== CCT-theta (LOC100382493) in Zea mays ==

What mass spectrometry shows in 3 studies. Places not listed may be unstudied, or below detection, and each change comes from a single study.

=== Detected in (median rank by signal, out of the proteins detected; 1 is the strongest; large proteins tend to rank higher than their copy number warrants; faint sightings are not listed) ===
root [#280 of 1000 (2 studies, 200 to 360)]
root (Zea mays with Herbaspirillum seropedicae) [#490 of 1000 (1 study)]
leaf [#820 of 1400 (2 studies, 800 to 840)]